== Rattus norvegicus Lyn Tyrosine-protein kinase Lyn ==

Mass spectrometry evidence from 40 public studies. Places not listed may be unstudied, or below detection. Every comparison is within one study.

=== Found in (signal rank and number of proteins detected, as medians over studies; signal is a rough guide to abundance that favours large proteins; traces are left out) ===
- biotube graft; #190 of 1600 (1 study)
- lung; #350 of 5100 (3 studies, 300 to 400)
- spleen; #450 of 2600 (1 study)
- NR8383 cells; #560 of 3700 (2 studies, 490 to 620)
- NR8383 macrophages; #500 of 1300 (1 study)
- glomerulus; #1100 of 6200 (1 study)
- INS-1E cells; #1500 of 10000 (1 study)
- atrial cardiomyocytes; #1000 of 4400 (1 study)
- blood; #590 of 1400 (1 study)
- bone marrow mesenchymal stromal cells; #1800 of 7300 (1 study)
- kidney tubules; #1700 of 5900 (1 study)
- cerebellum molecular layer; #1700 of 5100 (1 study)
- testis; #1500 of 4200 (2 studies, 1300 to 1800)
- kidney; #1900 of 6200 (4 studies, 1400 to 2500)
- neurointermediate lobe of pituitary; #2300 of 7800 (1 study)
- liver; #1500 of 3500 (9 studies, middle half 1300 to 2100)
- submandibular gland; #1900 of 4700 (1 study)
- urine; #1300 of 1900 (1 study)
- heart ventricle; #1400 of 2100 (1 study)
- skeletal muscle; #1900 of 3400 (1 study)
- right atrium; #2500 of 5700 (1 study)
- left atrium; #2500 of 5600 (1 study)
- primitive heart tube; #2900 of 7100 (1 study)
- frontal cortex; #2800 of 6700 (1 study)
- left ventricle; #2500 of 5400 (1 study)
- prostate; #2100 of 3900 (1 study)
- cardiomyocytes; #2700 of 5500 (1 study)
- cerebellar white matter; #2600 of 4900 (1 study)
- right ventricle; #2700 of 5300 (1 study)
- lateral septum; #2500 of 3800 (1 study)
- spinal cord; #3100 of 5700 (2 studies, 2500 to 3600)
- hippocampus; #3700 of 8000 (3 studies, 3500 to 4300)
- heart left ventricle; #2600 of 3900 (1 study)
- heart; #2900 of 4600 (3 studies, 1400 to 3200)
- heart primordium; #4800 of 7200 (1 study)

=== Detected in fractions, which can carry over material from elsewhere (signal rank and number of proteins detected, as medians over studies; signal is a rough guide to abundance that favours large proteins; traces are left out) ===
- INS-1E cells, nucleus; #380 of 9300 (1 study)
- INS-1E cells, membranes; #1100 of 9300 (1 study)
- INS-1E cells, cytoplasm; #1600 of 6800 (1 study)

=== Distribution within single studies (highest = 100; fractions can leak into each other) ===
- lung 100, spleen 56, brain 14, testis 13, down to heart 8
- lung 100, kidney 19, testis 15, skeletal muscle 12
- fractions of INS-1E cells: nucleus 100, membranes 18, whole 12, cytoplasm 12

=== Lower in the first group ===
- rat INS-1E insulinoma cells | thapsigargin 200 nM (24 h) vs untreated | 1.4× (n=2)

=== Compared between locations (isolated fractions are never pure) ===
- femoral bone tissue of rats | defect callus with scaffold vs contralateral bone, diabetic rats, 21 days | 2× lower (n=4)
- Rattus norvegicus INS-1E cells | nucleus vs total lysate | 7.6× higher (n=3)
- Rattus norvegicus | kidney vs lung | 7.6× lower (n=8, technical repeats)
- Rattus norvegicus | lung vs kidney | 4.9× higher (n=4)